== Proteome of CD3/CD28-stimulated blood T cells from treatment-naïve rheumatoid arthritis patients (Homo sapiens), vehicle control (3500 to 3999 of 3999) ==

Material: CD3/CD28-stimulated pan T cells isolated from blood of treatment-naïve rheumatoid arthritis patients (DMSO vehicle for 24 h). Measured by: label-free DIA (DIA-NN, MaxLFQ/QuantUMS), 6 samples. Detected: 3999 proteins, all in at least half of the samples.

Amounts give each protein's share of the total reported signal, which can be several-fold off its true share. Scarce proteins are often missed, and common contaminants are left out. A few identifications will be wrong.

HMOX2 [P30519]: 5.3 ppm, found in 4 of 6; BRD7 [Q9NPI1]: 5.3 ppm, found in 5 of 6; FNBP4 [Q8N3X1]: 5.3 ppm; RETREG3 [Q86VR2]: 5.3 ppm; TEX264 [Q9Y6I9]: 5.3 ppm; NLRX1 [Q86UT6]: 5.3 ppm; ING5 [Q8WYH8]: 5.3 ppm, found in 4 of 6; POLR3D [P05423]: 5.3 ppm, found in 5 of 6.
BCKDHA [P12694]: 5.3 ppm, found in 4 of 6; RAD18 [Q9NS91]: 5.3 ppm, found in 5 of 6; CCDC9 [Q9Y3X0]: 5.3 ppm; PPOX [P50336]: 5.2 ppm, found in 5 of 6; SFT2D2 [O95562]: 5.2 ppm, found in 5 of 6; WDR81 [Q562E7]: 5.2 ppm, found in 4 of 6; INO80B [Q9C086]: 5.2 ppm; NPAT [Q14207]: 5.2 ppm, found in 5 of 6.
MRPL28 [Q13084]: 5.2 ppm; SH3GLB2 [Q9NR46]: 5.2 ppm; RABL2A/RABL2B [Q9UBK7]: 5.2 ppm; DHX33 [Q9H6R0]: 5.2 ppm, found in 4 of 6; AK3 [Q9UIJ7]: 5.2 ppm, found in 3 of 6; REXO2 [Q9Y3B8]: 5.2 ppm; PPIL2 [Q13356]: 5.2 ppm; SMG9 [Q9H0W8]: 5.2 ppm, found in 5 of 6.
PHF10 [Q8WUB8]: 5.2 ppm, found in 5 of 6; COPS5 [Q92905]: 5.1 ppm; VPS35L [Q7Z3J2]: 5.1 ppm; NCAPG [Q9BPX3]: 5.1 ppm, found in 4 of 6; SUGP2 [Q8IX01]: 5.1 ppm, found in 5 of 6; GMFB [P60983]: 5.1 ppm, found in 4 of 6; NEDD1 [Q8NHV4]: 5.1 ppm, found in 3 of 6; POLR3F [Q9H1D9]: 5.1 ppm, found in 4 of 6.
POLR2C [P19387]: 5.1 ppm; LGALS9 [O00182]: 5.1 ppm; KIF3B [O15066]: 5 ppm; RGS3 [P49796]: 5 ppm; CACTIN [Q8WUQ7]: 5 ppm; MITD1 [Q8WV92]: 5 ppm; CAAP1 [Q9H8G2]: 5 ppm, found in 5 of 6; NCOA3 [Q9Y6Q9]: 5 ppm.
PHRF1 [Q9P1Y6]: 5 ppm; POLD3 [Q15054]: 5 ppm, found in 5 of 6; TIMMDC1 [Q9NPL8]: 5 ppm; GTF2H2 [Q13888]: 4.9 ppm, found in 4 of 6; YTHDF1 [Q9BYJ9]: 4.9 ppm, found in 4 of 6; CLP1 [Q92989]: 4.9 ppm, found in 5 of 6; IRF2BP2 [Q7Z5L9]: 4.9 ppm, found in 3 of 6; ALG11 [Q2TAA5]: 4.9 ppm.
CDK5RAP3 [Q96JB5]: 4.9 ppm, found in 4 of 6; ZNF330 [Q9Y3S2]: 4.9 ppm; B4GALT1 [P15291]: 4.9 ppm, found in 4 of 6; DIS3L2 [Q8IYB7]: 4.8 ppm; DEGS1 [O15121]: 4.8 ppm; NOMO2/NOMO3 [Q5JPE7]: 4.8 ppm; PDLIM7 [Q9NR12]: 4.8 ppm, found in 5 of 6; SLC44A1 [Q8WWI5]: 4.8 ppm.
CHST3 [Q7LGC8]: 4.8 ppm, found in 3 of 6; ERCC5 [P28715]: 4.8 ppm; EIF4ENIF1 [Q9NRA8]: 4.8 ppm, found in 5 of 6; SLC27A2 [O14975]: 4.8 ppm, found in 4 of 6; SMC5 [Q8IY18]: 4.8 ppm; TAF4 [O00268]: 4.8 ppm; NOPCHAP1 [Q8N5I9]: 4.8 ppm, found in 4 of 6; SAP130 [Q9H0E3]: 4.8 ppm.
QKI [Q96PU8]: 4.8 ppm; LRCH3 [Q96II8]: 4.8 ppm; CTNNA1 [P35221]: 4.8 ppm, found in 4 of 6; LMAN2L [Q9H0V9]: 4.8 ppm, found in 5 of 6; TRIM38 [O00635]: 4.8 ppm; ARMC8 [Q8IUR7]: 4.8 ppm; VKORC1L1 [Q8N0U8]: 4.7 ppm, found in 3 of 6; STRIP1 [Q5VSL9]: 4.7 ppm.
TDP1 [Q9NUW8]: 4.7 ppm, found in 5 of 6; EXOC3 [O60645]: 4.7 ppm, found in 3 of 6; HIBADH [P31937]: 4.7 ppm, found in 5 of 6; KDM4B [O94953]: 4.7 ppm, found in 3 of 6; MDC1 [Q14676]: 4.7 ppm; CARD11 [Q9BXL7]: 4.7 ppm; VWA8 [A3KMH1]: 4.7 ppm; PHGDH [O43175]: 4.7 ppm, found in 5 of 6.
CCND3 [P30281]: 4.6 ppm, found in 3 of 6; ELL [P55199]: 4.6 ppm, found in 4 of 6; ZFP91 [Q96JP5]: 4.6 ppm, found in 4 of 6; ABAT [P80404]: 4.6 ppm; POGLUT3 [Q7Z4H8]: 4.6 ppm, found in 5 of 6; TARS2 [Q9BW92]: 4.6 ppm; TTC39C [Q8N584]: 4.6 ppm; TBC1D22A [Q8WUA7]: 4.6 ppm, found in 5 of 6.
RPP38 [P78345]: 4.6 ppm, found in 4 of 6; ALDH5A1 [P51649]: 4.5 ppm; COL2A1 [P02458]: 4.5 ppm, found in 5 of 6; STAMBP [O95630]: 4.5 ppm, found in 4 of 6; ABRAXAS1 [Q6UWZ7]: 4.5 ppm, found in 5 of 6; CENPC [Q03188]: 4.5 ppm; CEP170 [Q5SW79]: 4.5 ppm; HMBS [P08397]: 4.5 ppm, found in 5 of 6.
CHAF1A [Q13111]: 4.5 ppm, found in 5 of 6; EMILIN1 [Q9Y6C2]: 4.5 ppm, found in 3 of 6; CCDC93 [Q567U6]: 4.5 ppm; GNE [Q9Y223]: 4.4 ppm, found in 4 of 6; PTPN9 [P43378]: 4.4 ppm, found in 5 of 6; RALGAPB [Q86X10]: 4.4 ppm; VAMP7 [P51809]: 4.4 ppm, found in 3 of 6; EMC4 [Q5J8M3]: 4.4 ppm, found in 4 of 6.
KIAA2013 [Q8IYS2]: 4.4 ppm; KLHL36 [Q8N4N3]: 4.4 ppm, found in 4 of 6; PAPOLG [Q9BWT3]: 4.4 ppm; ZMYM3 [Q14202]: 4.4 ppm, found in 5 of 6; RSF1 [Q96T23]: 4.4 ppm, found in 5 of 6; AHCYL2 [Q96HN2]: 4.4 ppm; RAB13 [P51153]: 4.3 ppm, found in 4 of 6; SERINC1 [Q9NRX5]: 4.3 ppm.
WDR6 [Q9NNW5]: 4.3 ppm; IRF1 [P10914]: 4.3 ppm; UQCC1 [Q9NVA1]: 4.3 ppm, found in 5 of 6; TYK2 [P29597]: 4.3 ppm; CHRAC1 [Q9NRG0]: 4.3 ppm, found in 3 of 6; CNOT10 [Q9H9A5]: 4.3 ppm; INTS6 [Q9UL03]: 4.3 ppm, found in 4 of 6; CST1 [P01037]: 4.3 ppm, found in 5 of 6.
TMBIM6 [P55061]: 4.3 ppm, found in 4 of 6; NFRKB [Q6P4R8]: 4.2 ppm; TRAPPC1 [Q9Y5R8]: 4.2 ppm; FAF1 [Q9UNN5]: 4.2 ppm, found in 4 of 6; GALK2 [Q01415]: 4.2 ppm; ITPKB [P27987]: 4.2 ppm; NSMCE3 [Q96MG7]: 4.2 ppm; NR2C2 [P49116]: 4.2 ppm.
MAP3K2 [Q9Y2U5]: 4.2 ppm; UBASH3A [P57075]: 4.1 ppm, found in 5 of 6; HSPA13 [P48723]: 4.1 ppm; GPHN [Q9NQX3]: 4.1 ppm, found in 3 of 6; RABGAP1 [Q9Y3P9]: 4.1 ppm, found in 5 of 6; ANKZF1 [Q9H8Y5]: 4.1 ppm; AIDA [Q96BJ3]: 4.1 ppm; EIF2D [P41214]: 4.1 ppm.
IGFBP3 [P17936]: 4.1 ppm, found in 3 of 6; TIMELESS [Q9UNS1]: 4.1 ppm, found in 3 of 6; FCHO1 [O14526]: 4.1 ppm, found in 5 of 6; POP4 [O95707]: 4 ppm, found in 5 of 6; MED17 [Q9NVC6]: 4 ppm; ARL3 [P36405]: 4 ppm, found in 4 of 6; DYSF [O75923]: 4 ppm, found in 3 of 6; ISY1 [Q9ULR0]: 4 ppm, found in 5 of 6.
VPS36 [Q86VN1]: 4 ppm; IL2RG [P31785]: 3.9 ppm; RABGAP1L [Q5R372]: 3.9 ppm; NBAS [A2RRP1]: 3.9 ppm; RBM15B [Q8NDT2]: 3.9 ppm, found in 5 of 6; TACC1 [O75410]: 3.9 ppm; QSOX2 [Q6ZRP7]: 3.9 ppm; NFATC2IP [Q8NCF5]: 3.8 ppm, found in 4 of 6.
TRIM4 [Q9C037]: 3.8 ppm, found in 5 of 6; DMBT1 [Q9UGM3]: 3.8 ppm, found in 3 of 6; OTUD7B [Q6GQQ9]: 3.8 ppm, found in 5 of 6; PIP4K2B [P78356]: 3.8 ppm, found in 5 of 6; TFCP2 [Q12800]: 3.8 ppm; NFYA [P23511]: 3.8 ppm, found in 3 of 6; UBE4B [O95155]: 3.7 ppm; TBC1D9B [Q66K14]: 3.7 ppm, found in 5 of 6.
MAN2A1 [Q16706]: 3.7 ppm; CBR3 [O75828]: 3.7 ppm, found in 3 of 6; CTTN [Q14247]: 3.7 ppm; MACROD1 [Q9BQ69]: 3.7 ppm, found in 4 of 6; PHF11 [Q9UIL8]: 3.7 ppm, found in 5 of 6; UBR2 [Q8IWV8]: 3.7 ppm, found in 5 of 6; ACOX3 [O15254]: 3.7 ppm; ITK [Q08881]: 3.7 ppm.
TGFBRAP1 [Q8WUH2]: 3.7 ppm, found in 5 of 6; RMC1 [Q96DM3]: 3.6 ppm, found in 3 of 6; RHOT1 [Q8IXI2]: 3.6 ppm, found in 3 of 6; NGLY1 [Q96IV0]: 3.6 ppm, found in 5 of 6; CTSV [O60911]: 3.6 ppm, found in 4 of 6; DNAAF5 [Q86Y56]: 3.6 ppm; PRXL2A [Q9BRX8]: 3.6 ppm; RING1 [Q06587]: 3.6 ppm, found in 3 of 6.
UBR7 [Q8N806]: 3.6 ppm, found in 4 of 6; CXorf38 [Q8TB03]: 3.6 ppm, found in 4 of 6; P2RX1 [P51575]: 3.5 ppm, found in 3 of 6; AKT2 [P31751]: 3.5 ppm, found in 5 of 6; TONSL [Q96HA7]: 3.5 ppm, found in 3 of 6; GPATCH8 [Q9UKJ3]: 3.5 ppm, found in 5 of 6; RAP2C [Q9Y3L5]: 3.5 ppm, found in 4 of 6; INPP5B [P32019]: 3.5 ppm.
CISH [Q9NSE2]: 3.5 ppm, found in 4 of 6; CEP135 [Q66GS9]: 3.5 ppm, found in 3 of 6; SETX [Q7Z333]: 3.5 ppm; ASCC1 [Q8N9N2]: 3.5 ppm, found in 4 of 6; RBL1 [P28749]: 3.5 ppm, found in 5 of 6; MRPL17 [Q9NRX2]: 3.5 ppm, found in 5 of 6; ALG9 [Q9H6U8]: 3.4 ppm; TCF20 [Q9UGU0]: 3.4 ppm, found in 5 of 6.
KALRN [O60229]: 3.4 ppm, found in 4 of 6; HGS [O14964]: 3.4 ppm, found in 4 of 6; GGACT [Q9BVM4]: 3.4 ppm, found in 4 of 6; ADISSP [Q9GZN8]: 3.4 ppm; JAK1 [P23458]: 3.4 ppm; RSBN1 [Q5VWQ0]: 3.4 ppm; DAPP1 [Q9UN19]: 3.4 ppm, found in 3 of 6; ERMP1 [Q7Z2K6]: 3.4 ppm, found in 5 of 6.
KEAP1 [Q14145]: 3.4 ppm; DLGAP4 [Q9Y2H0]: 3.4 ppm, found in 3 of 6; PCCB [P05166]: 3.4 ppm; NAA30 [Q147X3]: 3.3 ppm, found in 5 of 6; SCARB2 [Q14108]: 3.3 ppm; SEPTIN8 [Q92599]: 3.3 ppm, found in 4 of 6; RENBP [P51606]: 3.3 ppm, found in 5 of 6; PPP4R3B [Q5MIZ7]: 3.3 ppm.
SYNRG [Q9UMZ2]: 3.3 ppm, found in 3 of 6; MCM3AP [O60318]: 3.3 ppm; CRBN [Q96SW2]: 3.3 ppm; RCC1L [Q96I51]: 3.3 ppm; RBMX2 [Q9Y388]: 3.3 ppm; TTC9 [Q92623]: 3.3 ppm, found in 5 of 6; MYO5A [Q9Y4I1]: 3.3 ppm; USE1 [Q9NZ43]: 3.2 ppm, found in 5 of 6.
EP300 [Q09472]: 3.2 ppm, found in 5 of 6; S100A16 [Q96FQ6]: 3.2 ppm, found in 3 of 6; YEATS4 [O95619]: 3.2 ppm, found in 3 of 6; AAR2 [Q9Y312]: 3.2 ppm; PHF1 [O43189]: 3.2 ppm; NPC1 [O15118]: 3.1 ppm, found in 5 of 6; GCFC2 [P16383]: 3.1 ppm, found in 5 of 6; GLO1 [Q04760]: 3.1 ppm, found in 4 of 6.
TBC1D10A [Q9BXI6]: 3.1 ppm; NR3C1 [P04150]: 3.1 ppm, found in 5 of 6; PREPL [Q4J6C6]: 3.1 ppm, found in 3 of 6; AKAP1 [Q92667]: 3.1 ppm; NR4A3 [Q92570]: 3.1 ppm, found in 4 of 6; PYCR3 [Q53H96]: 3.1 ppm, found in 3 of 6; MORC2 [Q9Y6X9]: 3.1 ppm; ANAPC1 [Q9H1A4]: 3.1 ppm, found in 4 of 6.
TTC1 [Q99614]: 3.1 ppm, found in 3 of 6; CALM1/CALM2/CALM3 [P0DP23]: 3.1 ppm, found in 5 of 6; VTA1 [Q9NP79]: 3.1 ppm, found in 5 of 6; TDRD3 [Q9H7E2]: 3 ppm; CSNK1G3/CSNK1G2 [Q9Y6M4]: 3 ppm, found in 4 of 6; INTS2 [Q9H0H0]: 3 ppm, found in 4 of 6; TSR3 [Q9UJK0]: 3 ppm, found in 3 of 6; METTL5 [Q9NRN9]: 3 ppm, found in 5 of 6.
HVCN1 [Q96D96]: 3 ppm, found in 5 of 6; MFSD1 [Q9H3U5]: 3 ppm; ASPSCR1 [Q9BZE9]: 2.9 ppm; MAP4K2 [Q12851]: 2.9 ppm, found in 3 of 6; SORL1 [Q92673]: 2.9 ppm, found in 5 of 6; HEATR3 [Q7Z4Q2]: 2.9 ppm, found in 4 of 6; LCMT1 [Q9UIC8]: 2.9 ppm; BANF1 [O75531]: 2.9 ppm.
ZNF512B [Q96KM6]: 2.9 ppm; JAML [Q86YT9]: 2.9 ppm, found in 3 of 6; ERCC3 [P19447]: 2.9 ppm; C11orf68 [Q9H3H3]: 2.9 ppm, found in 5 of 6; CENPB [P07199]: 2.9 ppm, found in 4 of 6; FCHSD1 [Q86WN1]: 2.9 ppm, found in 3 of 6; LUZP1 [Q86V48]: 2.9 ppm; OTULINL [Q9NUU6]: 2.9 ppm.
COL6A3 [P12111]: 2.8 ppm, found in 4 of 6; LSS [P48449]: 2.8 ppm, found in 3 of 6; CD84 [Q9UIB8]: 2.8 ppm, found in 4 of 6; POLE3 [Q9NRF9]: 2.8 ppm, found in 4 of 6; LY6G6F [Q5SQ64]: 2.8 ppm, found in 4 of 6; YTHDC2 [Q9H6S0]: 2.8 ppm, found in 4 of 6; FNDC3A [Q9Y2H6]: 2.8 ppm, found in 4 of 6; TGOLN2 [O43493]: 2.7 ppm, found in 5 of 6.
LGALS3BP [Q08380]: 2.7 ppm, found in 3 of 6; BST1 [Q10588]: 2.7 ppm, found in 3 of 6; FBXO28 [Q9NVF7]: 2.7 ppm, found in 5 of 6; MOCS3 [O95396]: 2.7 ppm, found in 5 of 6; WASH3P/WASH2P [C4AMC7]: 2.7 ppm, found in 4 of 6; TDP2 [O95551]: 2.7 ppm, found in 4 of 6; ANKRD13A [Q8IZ07]: 2.7 ppm, found in 3 of 6; GTPBP6 [O43824]: 2.7 ppm, found in 4 of 6.
NID1 [P14543]: 2.7 ppm, found in 3 of 6; FCGR3B [O75015]: 2.7 ppm, found in 3 of 6; DHX57 [Q6P158]: 2.7 ppm, found in 4 of 6; BECN1 [Q14457]: 2.6 ppm, found in 3 of 6; GGA1 [Q9UJY5]: 2.6 ppm, found in 5 of 6; RFX5 [P48382]: 2.6 ppm, found in 3 of 6; EXOG [Q9Y2C4]: 2.6 ppm; KATNA1 [O75449]: 2.6 ppm, found in 5 of 6.
COG2 [Q14746]: 2.6 ppm; PCF11 [O94913]: 2.6 ppm, found in 4 of 6; RAB24 [Q969Q5]: 2.6 ppm, found in 3 of 6; MAP4K5 [Q9Y4K4]: 2.6 ppm, found in 5 of 6; TAB2 [Q9NYJ8]: 2.6 ppm, found in 4 of 6; NUBP2 [Q9Y5Y2]: 2.6 ppm, found in 3 of 6; ZBTB21 [Q9ULJ3]: 2.6 ppm; MOV10 [Q9HCE1]: 2.6 ppm, found in 5 of 6.
VARS2 [Q5ST30]: 2.5 ppm, found in 5 of 6; URI1 [O94763]: 2.5 ppm; YIF1A [O95070]: 2.5 ppm; VNN2 [O95498]: 2.5 ppm, found in 3 of 6; REPS1 [Q96D71]: 2.5 ppm; UCKL1 [Q9NWZ5]: 2.5 ppm, found in 3 of 6; ARID1B [Q8NFD5]: 2.5 ppm; ATP6V0A2 [Q9Y487]: 2.5 ppm, found in 3 of 6.
ACTR5 [Q9H9F9]: 2.5 ppm, found in 4 of 6; RPS6KB1 [P23443]: 2.5 ppm; RANBP9 [Q96S59]: 2.5 ppm, found in 3 of 6; SMG1 [Q96Q15]: 2.5 ppm, found in 5 of 6; ZHX2 [Q9Y6X8]: 2.5 ppm, found in 4 of 6; VPS50 [Q96JG6]: 2.5 ppm, found in 5 of 6; ARIH2 [O95376]: 2.5 ppm, found in 3 of 6; POU2F2 [P09086]: 2.5 ppm.
STUB1 [Q9UNE7]: 2.5 ppm, found in 4 of 6; HEXA [P06865]: 2.5 ppm, found in 3 of 6; XRCC4 [Q13426]: 2.5 ppm, found in 3 of 6; HS2ST1 [Q7LGA3]: 2.4 ppm; BABAM2 [Q9NXR7]: 2.4 ppm, found in 5 of 6; PARS2 [Q7L3T8]: 2.4 ppm, found in 4 of 6; MLLT1 [Q03111]: 2.4 ppm, found in 4 of 6; MAPKAPK2 [P49137]: 2.4 ppm.
MRPS15 [P82914]: 2.4 ppm, found in 4 of 6; CEP41 [Q9BYV8]: 2.4 ppm, found in 5 of 6; TRMT13 [Q9NUP7]: 2.3 ppm, found in 5 of 6; CASP6 [P55212]: 2.3 ppm, found in 3 of 6; NDRG3 [Q9UGV2]: 2.3 ppm; TBC1D2B [Q9UPU7]: 2.3 ppm; SLFN11 [Q7Z7L1]: 2.3 ppm, found in 4 of 6; LRRC41 [Q15345]: 2.3 ppm.
DPH2 [Q9BQC3]: 2.3 ppm; ZDHHC20 [Q5W0Z9]: 2.3 ppm, found in 4 of 6; GPR89A/GPR89B [B7ZAQ6]: 2.2 ppm, found in 3 of 6; PTPN12 [Q05209]: 2.2 ppm, found in 5 of 6; THAP11 [Q96EK4]: 2.2 ppm, found in 3 of 6; TIMP1 [P01033]: 2.2 ppm, found in 4 of 6; TAF7 [Q15545]: 2.2 ppm, found in 3 of 6; INPPL1 [O15357]: 2.2 ppm, found in 4 of 6.
PRORP [O15091]: 2.2 ppm, found in 3 of 6; TRAPPC10 [P48553]: 2.2 ppm, found in 5 of 6; ATG7 [O95352]: 2.1 ppm, found in 5 of 6; TMEM209 [Q96SK2]: 2.1 ppm, found in 3 of 6; RSBN1L [Q6PCB5]: 2.1 ppm, found in 5 of 6; CLDN5 [O00501]: 2.1 ppm, found in 3 of 6; CDYL [Q9Y232]: 2.1 ppm, found in 5 of 6; CNOT2 [Q9NZN8]: 2.1 ppm.
C2CD5 [Q86YS7]: 2.1 ppm; SHPK [Q9UHJ6]: 2.1 ppm, found in 3 of 6; VPS39 [Q96JC1]: 2.1 ppm; BLM [P54132]: 2.1 ppm, found in 4 of 6; RCOR1 [Q9UKL0]: 2.1 ppm, found in 3 of 6; TRIP11 [Q15643]: 2.1 ppm, found in 4 of 6; PPFIA1 [Q13136]: 2.1 ppm, found in 5 of 6; RAB4B [P61018]: 2.1 ppm, found in 4 of 6.
PARP12 [Q9H0J9]: 2.1 ppm, found in 5 of 6; PDPK1 [O15530]: 2 ppm; CLCC1 [Q96S66]: 2 ppm, found in 5 of 6; PRKAR2B [P31323]: 2 ppm, found in 3 of 6; BRD8 [Q9H0E9]: 2 ppm, found in 5 of 6; WASHC2C [Q9Y4E1]: 1.9 ppm, found in 5 of 6; PCCA [P05165]: 1.9 ppm, found in 4 of 6; INO80C [Q6PI98]: 1.9 ppm, found in 5 of 6.
DENND4C [Q5VZ89]: 1.9 ppm, found in 4 of 6; IRF2BP1 [Q8IU81]: 1.9 ppm, found in 5 of 6; WBP4 [O75554]: 1.9 ppm, found in 3 of 6; MYOF [Q9NZM1]: 1.9 ppm, found in 3 of 6; MIA2 [Q96PC5]: 1.9 ppm, found in 3 of 6; DGUOK [Q16854]: 1.9 ppm; CAMSAP1 [Q5T5Y3]: 1.9 ppm, found in 5 of 6; ME1 [P48163]: 1.9 ppm, found in 3 of 6.
PHACTR2 [O75167]: 1.9 ppm, found in 3 of 6; YPEL5 [P62699]: 1.9 ppm, found in 3 of 6; PAXIP1 [Q6ZW49]: 1.8 ppm, found in 4 of 6; BACH2 [Q9BYV9]: 1.8 ppm, found in 4 of 6; TMED4 [Q7Z7H5]: 1.8 ppm; HSPA2 [P54652]: 1.8 ppm, found in 3 of 6; PIK3CB [P42338]: 1.8 ppm, found in 5 of 6; VRK3 [Q8IV63]: 1.8 ppm, found in 3 of 6.
USP11 [P51784]: 1.8 ppm, found in 4 of 6; OGN [P20774]: 1.8 ppm, found in 3 of 6; RBL2 [Q08999]: 1.8 ppm, found in 3 of 6; CFLAR [O15519]: 1.8 ppm, found in 5 of 6; GIMAP2 [Q9UG22]: 1.8 ppm, found in 4 of 6; VPS13A [Q96RL7]: 1.8 ppm, found in 5 of 6; BRAT1 [Q6PJG6]: 1.8 ppm, found in 4 of 6; ARID5B [Q14865]: 1.7 ppm, found in 4 of 6.
UBXN7 [O94888]: 1.7 ppm, found in 4 of 6; GAN [Q9H2C0]: 1.7 ppm, found in 5 of 6; CNTN1 [Q12860]: 1.7 ppm, found in 3 of 6; RAD1 [O60671]: 1.7 ppm, found in 3 of 6; TFB1M [Q8WVM0]: 1.7 ppm, found in 5 of 6; THADA [Q6YHU6]: 1.7 ppm, found in 3 of 6; DNMT3A [Q9Y6K1]: 1.7 ppm, found in 3 of 6; NFAT5 [O94916]: 1.7 ppm, found in 5 of 6.
ATP13A3 [Q9H7F0]: 1.7 ppm, found in 4 of 6; PARP9 [Q8IXQ6]: 1.7 ppm, found in 5 of 6; PRPF39 [Q86UA1]: 1.7 ppm; PITPNM1 [O00562]: 1.7 ppm, found in 4 of 6; LNPK [Q9C0E8]: 1.7 ppm; ATPAF2 [Q8N5M1]: 1.7 ppm, found in 4 of 6; STAT2 [P52630]: 1.6 ppm, found in 3 of 6; BRAP [Q7Z569]: 1.6 ppm.
VPS53 [Q5VIR6]: 1.6 ppm, found in 3 of 6; IDI1 [Q13907]: 1.6 ppm, found in 3 of 6; GRPEL1 [Q9HAV7]: 1.6 ppm, found in 3 of 6; PIGK [Q92643]: 1.6 ppm, found in 4 of 6; DTL [Q9NZJ0]: 1.6 ppm, found in 5 of 6; SIK3 [Q9Y2K2]: 1.5 ppm, found in 5 of 6; RPAP2 [Q8IXW5]: 1.5 ppm, found in 4 of 6; VTI1A [Q96AJ9]: 1.5 ppm.
TCF25 [Q9BQ70]: 1.5 ppm; DGAT1 [O75907]: 1.5 ppm, found in 3 of 6; LYPLA1 [O75608]: 1.5 ppm, found in 3 of 6; POLG [P54098]: 1.5 ppm; CETN2 [P41208]: 1.5 ppm, found in 3 of 6; NIBAN2 [Q96TA1]: 1.5 ppm, found in 3 of 6; TRIM56 [Q9BRZ2]: 1.5 ppm; LRRC8D [Q7L1W4]: 1.5 ppm, found in 4 of 6.
SCRIB [Q14160]: 1.4 ppm, found in 3 of 6; AFG2B [Q9BVQ7]: 1.4 ppm, found in 4 of 6; LLGL1 [Q15334]: 1.4 ppm; HUS1 [O60921]: 1.4 ppm, found in 5 of 6; SETMAR [Q53H47]: 1.4 ppm, found in 5 of 6; CDCA7L [Q96GN5]: 1.4 ppm, found in 3 of 6; BATF3 [Q9NR55]: 1.4 ppm, found in 3 of 6; SETDB1 [Q15047]: 1.4 ppm, found in 4 of 6.
TRMT11 [Q7Z4G4]: 1.4 ppm; CBLL1 [Q75N03]: 1.4 ppm, found in 4 of 6; TRMT1L [Q7Z2T5]: 1.4 ppm, found in 5 of 6; SPARC [P09486]: 1.4 ppm, found in 4 of 6; MOSPD2 [Q8NHP6]: 1.4 ppm, found in 3 of 6; EXOC6 [Q8TAG9]: 1.4 ppm, found in 4 of 6; TBC1D24 [Q9ULP9]: 1.3 ppm; EYA3 [Q99504]: 1.3 ppm, found in 5 of 6.
ABCC4 [O15439]: 1.3 ppm, found in 3 of 6; FAM118B [Q9BPY3]: 1.3 ppm; TARBP2 [Q15633]: 1.3 ppm, found in 5 of 6; OSBPL9 [Q96SU4]: 1.3 ppm, found in 3 of 6; ZMYND8 [Q9ULU4]: 1.3 ppm, found in 3 of 6; DLG1 [Q12959]: 1.3 ppm, found in 3 of 6; IVNS1ABP [Q9Y6Y0]: 1.3 ppm, found in 5 of 6; RINT1 [Q6NUQ1]: 1.3 ppm, found in 4 of 6.
ZMYND11 [Q15326]: 1.3 ppm, found in 4 of 6; CIR1 [Q86X95]: 1.2 ppm, found in 3 of 6; FOSB [P53539]: 1.2 ppm, found in 4 of 6; PIAS1 [O75925]: 1.2 ppm, found in 5 of 6; AEBP2 [Q6ZN18]: 1.2 ppm, found in 3 of 6; WAC [Q9BTA9]: 1.2 ppm, found in 3 of 6; CHAF1B [Q13112]: 1.2 ppm, found in 5 of 6; DENND4B [O75064]: 1.2 ppm, found in 5 of 6.
PIGS [Q96S52]: 1.1 ppm, found in 3 of 6; GPA33 [Q99795]: 1.1 ppm, found in 4 of 6; CD180 [Q99467]: 1.1 ppm, found in 3 of 6; CCNY [Q8ND76]: 1.1 ppm, found in 5 of 6; POLD2 [P49005]: 1.1 ppm, found in 3 of 6; TGS1 [Q96RS0]: 1.1 ppm, found in 4 of 6; MPRIP [Q6WCQ1]: 1.1 ppm, found in 3 of 6; CDK12 [Q9NYV4]: 1.1 ppm, found in 3 of 6.
AFDN [P55196]: 1.1 ppm, found in 4 of 6; CAPN7 [Q9Y6W3]: 1 ppm; GBA1 [P04062]: 1 ppm, found in 5 of 6; HAUS5 [O94927]: 1 ppm, found in 4 of 6; TANGO6 [Q9C0B7]: 0.98 ppm, found in 4 of 6; STXBP1 [P61764]: 0.95 ppm, found in 3 of 6; ARHGAP5 [Q13017]: 0.92 ppm, found in 4 of 6; BRPF1 [P55201]: 0.9 ppm, found in 4 of 6.
DOCK9 [Q9BZ29]: 0.9 ppm, found in 4 of 6; SEC24D [O94855]: 0.89 ppm, found in 4 of 6; SNTB1 [Q13884]: 0.88 ppm, found in 3 of 6; MBLAC2 [Q68D91]: 0.85 ppm, found in 3 of 6; TAF12 [Q16514]: 0.84 ppm, found in 3 of 6; IRF2BPL [Q9H1B7]: 0.83 ppm, found in 3 of 6; UXS1 [Q8NBZ7]: 0.83 ppm, found in 3 of 6; PPP1R12C [Q9BZL4]: 0.83 ppm, found in 3 of 6.
PPTC7 [Q8NI37]: 0.82 ppm, found in 4 of 6; TBC1D17 [Q9HA65]: 0.8 ppm, found in 4 of 6; CBX6 [O95503]: 0.78 ppm, found in 3 of 6; TRAPPC8 [Q9Y2L5]: 0.76 ppm, found in 5 of 6; SFSWAP [Q12872]: 0.76 ppm, found in 3 of 6; CFAP410 [O43822]: 0.75 ppm, found in 3 of 6; GCC2 [Q8IWJ2]: 0.75 ppm, found in 5 of 6; USP12 [O75317]: 0.74 ppm, found in 5 of 6.
TTF1 [Q15361]: 0.73 ppm, found in 4 of 6; RBBP6 [Q7Z6E9]: 0.69 ppm, found in 3 of 6; MED12 [Q93074]: 0.69 ppm, found in 3 of 6; RARS2 [Q5T160]: 0.69 ppm, found in 4 of 6; PDHX [O00330]: 0.68 ppm, found in 3 of 6; TSEN34 [Q9BSV6]: 0.65 ppm, found in 4 of 6; EARS2 [Q5JPH6]: 0.64 ppm, found in 3 of 6; BNIP2 [Q12982]: 0.63 ppm, found in 3 of 6.
ATP6AP1 [Q15904]: 0.63 ppm, found in 3 of 6; SLC15A4 [Q8N697]: 0.61 ppm, found in 3 of 6; RAPGEF6 [Q8TEU7]: 0.61 ppm, found in 3 of 6; IFRD2 [Q12894]: 0.6 ppm, found in 3 of 6; COL4A1/COL4A5 [P02462]: 0.6 ppm, found in 3 of 6; KMT2A [Q03164]: 0.59 ppm, found in 3 of 6; GAA [P10253]: 0.59 ppm, found in 3 of 6; GALNT7 [Q86SF2]: 0.57 ppm, found in 3 of 6.
HOOK1 [Q9UJC3]: 0.54 ppm, found in 3 of 6; TBC1D1 [Q86TI0]: 0.53 ppm, found in 3 of 6; TACC3 [Q9Y6A5]: 0.51 ppm, found in 4 of 6; DPH5 [Q9H2P9]: 0.5 ppm, found in 3 of 6; RAD54L2 [Q9Y4B4]: 0.49 ppm, found in 3 of 6; RP9 [Q8TA86]: 0.48 ppm, found in 4 of 6; WDR55 [Q9H6Y2]: 0.46 ppm, found in 3 of 6; TMEM263 [Q8WUH6]: 0.46 ppm, found in 3 of 6.
WDR4 [P57081]: 0.43 ppm, found in 3 of 6; IAH1 [Q2TAA2]: 0.42 ppm; DNAJC15 [Q9Y5T4]: 0.38 ppm, found in 4 of 6; GATA3 [P23771]: 0.33 ppm, found in 3 of 6.